Title: AP-2 complex subunit alpha-1 (AP2A1), Homo sapiens (entries 1 to 296 of 1187)

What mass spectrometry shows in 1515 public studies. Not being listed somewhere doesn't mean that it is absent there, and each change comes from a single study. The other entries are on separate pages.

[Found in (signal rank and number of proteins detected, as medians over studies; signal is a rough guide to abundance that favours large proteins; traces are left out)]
* cervical squamous cell carcinoma cells; rank 130 of 6300 (1 study)
* THP-1 cells (Homo sapiens with Mycobacterium marinum); rank 94 of 3100 (1 study)
* valve interstitial cells; rank 150 of 7600 (1 study)
* premotor cortex; rank 110 of 3700 (1 study)
* bone marrow-derived mesenchymal stromal cells; rank 47 of 650 (1 study)
* pheochromocytoma cells; rank 110 of 3600 (1 study)
* head and neck squamous cell carcinoma tumor; rank 180 of 9200 (1 study)
* entorhinal cortex; rank 130 of 4800 (1 study)
* kidney tubular epithelial cells; rank 180 of 9200 (1 study)
* CA1 region of hippocampus; rank 140 of 5300 (1 study)
* perirhinal cortex; rank 140 of 4900 (1 study)
* bone marrow reticulocytes; rank 84 of 1700 (1 study)
* MRC-5 cells (Homo sapiens with Simian adenovirus Y25 with Severe acute respiratory syndrome coronavirus 2); rank 160 of 5900 (1 study)
* TIG-3 cells; rank 170 of 6700 (1 study)
* myospheres; rank 100 of 2500 (1 study)
* fibroblasts (Homo sapiens with Human betaherpesvirus 5); rank 180 of 6900 (1 study)
* osteoblasts; rank 190 of 7100 (1 study)
* Tig120 fibroblasts; rank 140 of 3500 (1 study)
* iPSC-derived astrocytes (Homo sapiens with JC polyomavirus); rank 210 of 7600 (1 study)
* SaOS-2 cells; rank 180 of 5400 (2 studies, 140 to 220)
* fibroblasts (Homo sapiens with Murine respirovirus); rank 220 of 7300 (1 study)
* DKFZ-BT66 cells; rank 190 of 5700 (1 study)
* temporal cortex; rank 180 of 4800 (2 studies, 140 to 210)
* pleura; rank 190 of 5500 (1 study)
* HBLAK cells; rank 140 of 2400 (1 study)
* N/TERT-1 keratinocytes; rank 240 of 6900 (1 study)
* Purkinje cells; rank 170 of 3400 (1 study)
* synovial fibroblasts; rank 230 of 6000 (1 study)
* craniopharyngioma; rank 180 of 3600 (1 study)
* motor cortex; rank 170 of 3000 (1 study)
* lentoid bodies; rank 290 of 8700 (1 study)
* prefrontal cortex; rank 130 of 1600 (3 studies, 120 to 130)
* reticulocytes; rank 110 of 1200 (1 study)
* hepatic stellate cells; rank 260 of 6400 (1 study)
* bladder cancer cell lines; rank 220 of 4900 (1 study)
* TEX cells; rank 260 of 6800 (1 study)
* hippocampus; rank 210 of 4100 (4 studies, 150 to 250)
* OCI-Ly1 cells; rank 290 of 7900 (1 study)
* A549-hACE2 cells; rank 270 of 6700 (1 study)
* HFFF-TERT fibroblasts (Homo sapiens with Vaccinia virus); rank 270 of 6900 (2 studies, 240 to 300)
* proximal tubular epithelial cells; rank 260 of 6400 (1 study)
* A549-hACE2 cells (Homo sapiens with Severe acute respiratory syndrome coronavirus 2); rank 270 of 6700 (1 study)
* HFFF-TERT fibroblasts; rank 280 of 6900 (2 studies, 240 to 310)
* dentate gyrus; rank 240 of 4900 (1 study)
* WI-38 cells; rank 170 of 2500 (1 study)
* temporal lobe; rank 210 of 3800 (1 study)
* liver sinusoidal endothelial cells; rank 290 of 6800 (1 study)
* internal thoracic artery endothelial cells; rank 190 of 3000 (1 study)
* brain; rank 230 of 4300 (6 studies, 87 to 410)
* iPSC-derived cardioids; rank 240 of 4600 (1 study)
* HFFF-TERT fibroblasts (Homo sapiens with Human betaherpesvirus 5); rank 300 of 7000 (2 studies, 240 to 350)
* renal proximal tubular epithelial cells (Homo sapiens with BK polyomavirus); rank 310 of 7500 (1 study)
* gingival fibroblasts (Homo sapiens with Human alphaherpesvirus 1); rank 260 of 5200 (1 study)
* VM-Cub-1 cells; rank 180 of 2400 (1 study)
* Hs 578T cells; rank 270 of 5600 (2 studies, 200 to 350)
* renal proximal tubular epithelial cells; rank 320 of 7500 (1 study)
* BJ fibroblasts; rank 190 of 2500 (1 study)
* DKFZ-BT40 cells; rank 280 of 5600 (1 study)
* middle temporal gyrus; rank 220 of 3200 (1 study)
* cerebral cortex; rank 260 of 4600 (6 studies, 160 to 340)
* IMR-90 cells; rank 330 of 7500 (1 study)
* placental villi (Homo sapiens with Zika virus); rank 220 of 3200 (1 study)
* NCI-H1568 cells; rank 330 of 7200 (1 study)
* THP-1 macrophages (Homo sapiens with Vaccinia virus); rank 330 of 7200 (1 study)
* HCCLM3 cells; rank 300 of 5800 (1 study)
* MDA-MB-231-LM2 cells; rank 300 of 5600 (1 study)
* placental villi; rank 230 of 3200 (1 study)
* MEL202 R625G-DEG cells; rank 360 of 7900 (1 study)
* bile duct; rank 280 of 4600 (1 study)
* frontal cortex; rank 240 of 3500 (6 studies, 120 to 470)
* SW1990 cells; rank 340 of 7000 (1 study)
* chorionic villi; rank 140 of 1100 (2 studies, 130 to 140)
* fibroblasts; rank 310 of 5700 (6 studies, 150 to 480)
* iPSC-derived retinal pigment epithelium; rank 360 of 7600 (1 study)
* bone marrow mesenchymal stromal cells; rank 290 of 4800 (2 studies, 260 to 320)
* HFF-1 cells (Homo sapiens with Human betaherpesvirus 5); rank 300 of 5100 (1 study)
* K029A cells; rank 350 of 6600 (1 study)
* sensorimotor cortex; rank 240 of 3200 (1 study)
* iPSC-derived astrocytes; rank 360 of 6800 (4 studies, 180 to 970)
* LM2 cells; rank 380 of 7400 (1 study)
* 1BR3-hTERT cells; rank 390 of 7400 (1 study)
* foreskin fibroblasts; rank 250 of 3000 (3 studies, 220 to 520)
* cholangiocytes; rank 390 of 7500 (1 study)
* iris; rank 240 of 2800 (1 study)
* coronary artery smooth muscle cells; rank 280 of 3600 (2 studies, 270 to 290)
* pancreatic neuroendocrine neoplasm; rank 390 of 7000 (1 study)
* HFFF-TERT fibroblasts (Homo sapiens with human cytomegalovirus); rank 350 of 5800 (1 study)
* A549 cells (Homo sapiens with Simian adenovirus Y25 with Severe acute respiratory syndrome coronavirus 2); rank 380 of 6400 (1 study)
* cancer-associated fibroblasts; rank 390 of 6700 (2 studies, 300 to 480)
* HFFF2 cells; rank 390 of 6700 (1 study)
* KM12L4a cells; rank 360 of 5600 (1 study)
* A673 cells; rank 370 of 5900 (2 studies, 190 to 560)
* skeletal muscle myotubes; rank 290 of 3400 (2 studies, 68 to 500)
* iPSC-derived neural cells; rank 450 of 8300 (1 study)
* KBM-7 cells; rank 430 of 7500 (1 study)
* cortical organoids; rank 350 of 4900 (4 studies, 210 to 480)
* meibomian gland carcinoma cells; rank 300 of 3800 (1 study)
* stem cell-derived cerebral organoids; rank 380 of 5600 (1 study)
* bone marrow stromal stem cells; rank 310 of 3700 (1 study)
* D283 Med cells; rank 500 of 9600 (1 study)
* U-87 MG cells; rank 370 of 5200 (4 studies, 290 to 460)
* H4 cells; rank 370 of 5100 (1 study)
* dermal fibroblasts; rank 380 of 5300 (10 studies, middle half 290 to 580)
* parietal cortex; rank 320 of 3700 (1 study)
* BJ-5ta cells; rank 420 of 6400 (1 study)
* embryoid bodies; rank 450 of 7200 (1 study)
* MEG-01 cells; rank 460 of 7300 (2 studies, 250 to 680)
* podocytes; rank 280 of 2700 (2 studies, 270 to 290)
* glioma stem cells; rank 460 of 7000 (3 studies, 430 to 1000)
* retinal pigment epithelium; rank 460 of 7100 (1 study)
* NALM-6 cells; rank 490 of 8100 (1 study)
* placenta barrier model; rank 460 of 7000 (1 study)
* occipital cortex; rank 340 of 3800 (1 study)
* kidney tubulointerstitium; rank 460 of 6800 (1 study)
* MCF7 and T47D cells; rank 480 of 7400 (1 study)
* cerebellum; rank 340 of 3700 (5 studies, 260 to 560)
* dorsolateral prefrontal cortex; rank 300 of 2800 (1 study)
* fibroblasts (Homo sapiens with human cytomegalovirus); rank 460 of 6600 (1 study)
* MRC-5 cells; rank 340 of 3500 (3 studies, 140 to 440)
* mesenchymal stem cells; rank 400 of 4800 (4 studies, 350 to 650)
* testis; rank 360 of 3900 (2 studies, 280 to 440)
* ARPE-19 cells; rank 470 of 6600 (2 studies, 210 to 730)
* PC-3 cells; rank 440 of 5800 (10 studies, middle half 360 to 660)
* adrenal gland; rank 460 of 6300 (3 studies, 320 to 640)
* SET-2 cells; rank 450 of 5900 (1 study)
* organotypic epidermis; rank 480 of 6700 (1 study)
* RT-112 cells; rank 300 of 2600 (1 study)
* MDA-MB-468 cells; rank 440 of 5600 (5 studies, 220 to 980)
* astrocytes (Homo sapiens with Severe acute respiratory syndrome coronavirus 2); rank 440 of 5600 (1 study)
* SW1710 cells; rank 300 of 2500 (1 study)
* astrocytes (Homo sapiens with Human immunodeficiency virus 1 with Severe acute respiratory syndrome coronavirus 2); rank 440 of 5600 (1 study)
* A549 cells (Homo sapiens with Human adenovirus C serotype 5); rank 450 of 5600 (1 study)
* iPSC-derived endothelial cells; rank 490 of 6700 (1 study)
* brown adipocytes; rank 330 of 3100 (1 study)
* TT cells; rank 550 of 8100 (1 study)
* substantia nigra; rank 350 of 3200 (4 studies, 120 to 570)
* pericytes; rank 500 of 6500 (1 study)
* A549 cells (Homo sapiens with Influenza B virus); rank 450 of 5300 (1 study)
* decidua; rank 270 of 1900 (1 study)
* LS1034 cells; rank 560 of 7900 (1 study)
* amygdala; rank 260 of 1700 (1 study)
* induced neurons; rank 480 of 5900 (5 studies, 440 to 2200)
* HFE145 cells; rank 310 of 2400 (1 study)
* SGBS preadipocytes; rank 330 of 2600 (1 study)
* bone marrow stromal cells; rank 340 of 2800 (2 studies, 290 to 390)
* peripheral blood AML blasts; rank 480 of 5500 (1 study)
* A-498 cells; rank 470 of 5300 (2 studies, 220 to 720)
* cerebral organoids; rank 480 of 5400 (9 studies, middle half 420 to 1100)
* skin fibroblasts; rank 410 of 3900 (10 studies, middle half 300 to 480)
* ovarian clear cell carcinoma cells; rank 510 of 6100 (1 study)
* peripheral blood leukemia cells; rank 490 of 5600 (3 studies, 490 to 540)
* tumor pericytes; rank 490 of 5600 (1 study)
* lymphoblastoid cells; rank 400 of 3600 (2 studies, 240 to 550)
* SCC13 cells; rank 440 of 4400 (1 study)
* KG-1a cells; rank 510 of 6000 (1 study)
* triple-negative breast cancer cells; rank 320 of 2300 (1 study)
* endothelial cells; rank 340 of 2700 (2 studies, 180 to 510)
* olfactory bulb; rank 370 of 3000 (2 studies, 220 to 520)
* COR-L24 cells; rank 620 of 8500 (1 study)
* HSMM-C3 cells; rank 430 of 4100 (1 study)
* PNT1A cells; rank 490 of 5300 (1 study)
* mesangial cells; rank 560 of 6800 (1 study)
* trophectoderm stem cells; rank 370 of 3000 (1 study)
* intermediate monocytes; rank 440 of 4100 (1 study)
* brain organoids (Homo sapiens with Oropouche virus); rank 500 of 5200 (1 study)
* embryonic stem cells; rank 580 of 7100 (6 studies, 330 to 1100)
* urothelial cells (Homo sapiens with BK polyomavirus); rank 600 of 7500 (1 study)
* LM3 cells; rank 500 of 5300 (1 study)
* urothelial cells; rank 600 of 7500 (1 study)
* cultured breast cell line; rank 580 of 6900 (1 study)
* cardiac microtissue; rank 400 of 3300 (1 study)
* GP2d cells; rank 550 of 6200 (1 study)
* dental pulp stem cells; rank 460 of 4400 (1 study)
* urothelial tumoroids; rank 430 of 3800 (1 study)
* kidney tubules; rank 490 of 5000 (1 study)
* CD34+ hematopoietic stem/progenitor cells; rank 580 of 7000 (1 study)
* midbrain organoids; rank 460 of 4400 (2 studies, 330 to 600)
* SK-MEL-28 cells; rank 590 of 7000 (2 studies, 490 to 680)
* giant cell tumor of bone cells; rank 600 of 7000 (1 study)
* dermal lymphatic endothelial cells; rank 480 of 4600 (1 study)
* monocyte-derived dendritic cells; rank 330 of 2100 (1 study)
* U251 cells; rank 530 of 5400 (3 studies, 480 to 890)
* gastric cancer cell lines; rank 620 of 7500 (1 study)
* BT-549 cells; rank 550 of 5900 (4 studies, 300 to 1300)
* ovarian tumor; rank 620 of 7300 (3 studies, 490 to 1000)
* SUM159PT cells; rank 540 of 5600 (5 studies, 140 to 1400)
* T2 cells; rank 500 of 4700 (1 study)
* nasal mucosa; rank 460 of 4000 (1 study)
* UPMM3 cells; rank 420 of 3200 (1 study)
* GSC456 glioblastoma stem cells; rank 620 of 7000 (1 study)
* HFF-1 cells; rank 510 of 4700 (4 studies, 350 to 590)
* osteosarcoma cells; rank 620 of 7100 (1 study)
* MM6 cells; rank 570 of 5900 (1 study)
* glomerulus; rank 320 of 1800 (4 studies, 150 to 790)
* HMy2.C1R cells; rank 660 of 7700 (1 study)
* platelets; rank 430 of 3300 (6 studies, 190 to 1000)
* vertebra bone marrow; rank 550 of 5400 (1 study)
* trophoblast stem cells; rank 540 of 5200 (2 studies, 260 to 830)
* UM-UC-3 cells; rank 490 of 4100 (2 studies, 190 to 780)
* SNU-387 cells; rank 600 of 6300 (2 studies, 170 to 1000)
* Mono-Mac-6 cells; rank 590 of 6000 (1 study)
* trophectoderm-like cells; rank 710 of 8600 (1 study)
* endothelial colony forming cells; rank 700 of 8300 (1 study)
* myoblasts (Homo sapiens with Zika virus); rank 440 of 3300 (1 study)
* hTERT RPE-1 cells; rank 650 of 7100 (3 studies, 400 to 800)
* LS180 cells; rank 800 of 11000 (1 study)
* cardiac endothelial cells; rank 710 of 8400 (1 study)
* SNU-423 cells; rank 630 of 6600 (1 study)
* pancreatic cancer cells; rank 610 of 6300 (3 studies, 290 to 1800)
* urothelial tumor cells; rank 470 of 3700 (1 study)
* spinal cord; rank 220 of 820 (1 study)
* H9 embryonic stem cells; rank 520 of 4600 (1 study)
* cancer cell lines; rank 650 of 6900 (2 studies, 480 to 830)
* SNU-C5 cells (Homo sapiens with Escherichia coli); rank 750 of 9100 (1 study)
* UPMM2 cells; rank 430 of 3000 (1 study)
* KGN cells; rank 500 of 4100 (3 studies, 500 to 880)
* iPSC-derived dopaminergic neurons; rank 740 of 8800 (1 study)
* HPNE cells; rank 560 of 4900 (1 study)
* MOLT-4 cells; rank 590 of 5600 (2 studies, 500 to 680)
* liver endothelial cells; rank 730 of 8400 (1 study)
* induced hepatocytes; rank 610 of 5900 (1 study)
* HFFF2 cells (Homo sapiens with Human betaherpesvirus 5); rank 660 of 6800 (1 study)
* macrophages; rank 480 of 3600 (2 studies, 420 to 540)
* stem cell-derived cardiomyocyte aggregates; rank 500 of 4000 (1 study)
* iPSC-derived cortical neurons; rank 590 of 5500 (2 studies, 260 to 920)
* RD cells; rank 700 of 7700 (2 studies, 560 to 850)
* placenta; rank 320 of 1600 (3 studies, 250 to 700)
* meningioma; rank 320 of 1600 (2 studies, 300 to 350)
* OKF6/TERT1 cells; rank 520 of 4100 (1 study)
* iPSC-derived midbrain progenitor cells; rank 660 of 6700 (1 study)
* Panc 10.05 cells; rank 600 of 5500 (1 study)
* synovial membrane; rank 680 of 7000 (1 study)
* HUVEC; rank 630 of 6000 (7 studies, 440 to 780)
* blood outgrowth endothelial cells; rank 740 of 8300 (1 study)
* glioblastoma; rank 460 of 3200 (7 studies, 200 to 590)
* pelvis; rank 600 of 5400 (1 study)
* aortic endothelial cells; rank 640 of 6100 (2 studies, 460 to 810)
* OECM-1 cells; rank 660 of 6700 (1 study)
* subplate; rank 230 of 830 (1 study)
* high-grade glioma; rank 480 of 3500 (2 studies, 330 to 620)
* pericytes (Homo sapiens with Human immunodeficiency virus 1 with Severe acute respiratory syndrome coronavirus 2); rank 660 of 6500 (1 study)
* iPSC-derived neurons; rank 660 of 6600 (5 studies, 290 to 1600)
* pancreatic tumor; rank 580 of 5100 (4 studies, 260 to 1100)
* dermal microvascular endothelial cells; rank 670 of 6700 (2 studies, 290 to 1000)
* meninges; rank 430 of 2800 (2 studies, 220 to 640)
* acute myeloid leukemia cells; rank 540 of 4300 (1 study)
* SF188 cells; rank 440 of 2800 (1 study)
* brain microvascular endothelial cells; rank 580 of 4900 (5 studies, 460 to 710)
* iPSC-derived myoblasts; rank 630 of 5700 (1 study)
* skull bone marrow; rank 550 of 4300 (1 study)
* BT-20 cells; rank 650 of 6000 (2 studies, 160 to 1100)
* olfactory neuroepithelial cells; rank 450 of 2900 (1 study)
* astrocytes; rank 530 of 4000 (3 studies, 300 to 790)
* Hep3B2.1-7 cells; rank 680 of 6600 (1 study)
* bone marrow mesenchymal stem cells; rank 530 of 4000 (3 studies, 230 to 1000)
* uterosacral ligament; rank 250 of 870 (1 study)
* glioblastoma tumor; rank 470 of 3100 (1 study)
* NCI-H929 cells; rank 780 of 8500 (1 study)
* UT-7 cells; rank 650 of 5900 (1 study)
* A549 cells (Homo sapiens with Influenza A virus); rank 720 of 7100 (4 studies, 500 to 1100)
* iPSC-derived neuronal cells; rank 750 of 7600 (1 study)
* cerebellar white matter; rank 260 of 890 (1 study)
* WM239A cells; rank 730 of 7200 (1 study)
* RC-K8 cells; rank 760 of 7800 (1 study)
* retina; rank 550 of 4100 (2 studies, 370 to 730)
* SNU-C5 cells; rank 770 of 8000 (1 study)
* 3D bone model; rank 500 of 3300 (1 study)
* ovarian carcinoma; rank 570 of 4400 (1 study)
* AC16 cells; rank 700 of 6500 (2 studies, 480 to 920)
* tumor; rank 690 of 6200 (1 study)
* PSN1 cells; rank 820 of 8900 (1 study)
* HaCaT cells (Homo sapiens with Human alphaherpesvirus 1); rank 660 of 5800 (1 study)
* white matter; rank 390 of 2000 (6 studies, 76 to 540)
* Calu-3 cells (Homo sapiens with Severe acute respiratory syndrome coronavirus 2); rank 760 of 7400 (4 studies, 350 to 1200)
* pericytes (Homo sapiens with Severe acute respiratory syndrome coronavirus 2); rank 710 of 6500 (1 study)
* induced pluripotent stem cells; rank 740 of 7000 (20 studies, middle half 560 to 930)
* pelvis bone marrow; rank 660 of 5500 (1 study)
* articular chondrocytes; rank 560 of 4000 (2 studies, 510 to 620)
* EOL-1 cells; rank 680 of 5900 (1 study)
* SiHa cells (Homo sapiens with Human papillomavirus type 16); rank 560 of 3900 (1 study)
* JJN-3 cells; rank 820 of 8400 (1 study)
* U2OS cells; rank 620 of 4800 (20 studies, middle half 460 to 990)
* NCH82 cells; rank 460 of 2600 (1 study)
* limbal epithelial stem cells; rank 580 of 4100 (1 study)
* MV4-11 cells; rank 720 of 6300 (6 studies, 500 to 1200)
* Merkel cell carcinoma xenograft tumor (Homo sapiens with Mus musculus); rank 930 of 11000 (1 study)
* lung endothelial cells; rank 840 of 8500 (1 study)
* HLE-B3 cells; rank 620 of 4600 (1 study)
* CD4+ CAR-T cells; rank 650 of 5100 (1 study)
* adipocytes; rank 560 of 3700 (2 studies, 96 to 1000)
* H226 cells; rank 520 of 3100 (1 study)
* blood; rank 430 of 2200 (2 studies, 260 to 600)
* MCF7-TR cells; rank 520 of 3100 (1 study)
* epithelium overlying fibroblastic foci; rank 460 of 2500 (1 study)
* 2102Ep cells; rank 520 of 3200 (1 study)
* RPE1 cells; rank 570 of 3800 (4 studies, 280 to 1300)